**Metabolic enzymes in hTERT/SV40 T antigen-immortalized versus normal human TIG-3 fibroblasts (panel part 1)**

Normal human TIG-3 diploid fibroblasts were compared with a derivative immortalized by telomerase (hTERT) together with SV40 large and small T antigens. The T antigens block p53 and RB and inhibit PP2A, which drives continued cell cycling. Enzyme levels were measured by targeted MRM with heavy-isotope recombinant protein standards across a selected set of metabolic enzymes.

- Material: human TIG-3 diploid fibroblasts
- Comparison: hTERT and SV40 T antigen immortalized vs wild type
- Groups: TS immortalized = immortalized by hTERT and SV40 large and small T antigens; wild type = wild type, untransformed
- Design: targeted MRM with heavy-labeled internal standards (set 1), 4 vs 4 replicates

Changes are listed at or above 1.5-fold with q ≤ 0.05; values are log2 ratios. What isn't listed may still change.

Of 29 proteins compared, 4 were higher and 2 lower in “TS immortalized” than in “wild type”.

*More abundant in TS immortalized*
- ALDH3A2 Aldehyde dehydrogenase family 3 member A2: +1.7, 4/4 agree, q=0.0004
- DUT Deoxyuridine 5'-triphosphate nucleotidohydrolase, mitochondrial: +1.3, 4/4 agree, q=9e-05
- MTHFD1 C-1-tetrahydrofolate synthase, cytoplasmic: +0.9, 4/4 agree, q=0.0004
- AHCY Adenosylhomocysteinase: +0.6, 4/4 agree, q=0.003

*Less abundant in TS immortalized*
- ACAA2 3-ketoacyl-CoA thiolase, mitochondrial: -0.8, 4/4 agree, q=0.004
- FAH Fumarylacetoacetase: -0.6, 4/4 agree, q=0.01

Enzymes serving DNA synthesis and one-carbon metabolism rise in the immortalized cells: DUT by 2.5-fold, MTHFD1 by 1.9-fold and AHCY by 1.5-fold. ALDH3A2 shows the largest increase, 3.2-fold. ACAA2 of mitochondrial beta-oxidation and FAH of tyrosine catabolism fall.